## Bos taurus RBCK1 RanBP-type and C3HC4-type zinc finger-containing protein 1

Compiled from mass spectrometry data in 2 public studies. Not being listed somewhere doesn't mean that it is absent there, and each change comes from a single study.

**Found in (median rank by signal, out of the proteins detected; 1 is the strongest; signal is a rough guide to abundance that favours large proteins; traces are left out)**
• granulosa cells — no. 1600 of 4100 (1 study)

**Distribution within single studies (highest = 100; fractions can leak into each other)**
• endometrium decellularized extracellular matrix 100, ovarian cortex decellularized extracellular matrix 76, oviduct decellularized extracellular matrix 67, ovarian medulla decellularized extracellular matrix 44

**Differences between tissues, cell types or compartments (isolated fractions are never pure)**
• ovarian cortex vs ovarian medulla — Bos taurus decellularized extracellular matrix — 1.7x higher (n=10)